**HC, MAb 110 heavy chain, Mus musculus**

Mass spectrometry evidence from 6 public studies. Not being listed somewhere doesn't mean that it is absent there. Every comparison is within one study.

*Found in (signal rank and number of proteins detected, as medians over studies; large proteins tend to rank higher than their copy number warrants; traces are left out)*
- synovial fluid; rank 53 of 2000 (1 study)
- feces (microbial community with Mus musculus); rank 140 of 750 (1 study)
- hepatocellular carcinoma tumor; rank 380 of 1100 (1 study)
- adipose tissue; rank 1600 of 6500 (1 study)
- thalamus; rank 3700 of 8800 (1 study)
- posterior presomitic mesoderm; rank 4700 of 7400 (1 study)